== PA2603, Probable thiosulfate sulfurtransferase in Pseudomonas aeruginosa ==

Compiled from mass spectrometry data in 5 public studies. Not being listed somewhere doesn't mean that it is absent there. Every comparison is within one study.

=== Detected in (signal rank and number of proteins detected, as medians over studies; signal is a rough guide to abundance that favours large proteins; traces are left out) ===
• cultured cells — rank 1400 of 2800 (3 studies, 840 to 1600)
• cultured cells (Pseudomonas aeruginosa with Pseudomonas phage phiKZ) — rank 1700 of 2700 (1 study)
• cultured cells (Pseudomonas aeruginosa with Pseudomonas phage WCHPA-P1) — rank 2300 of 3400 (1 study)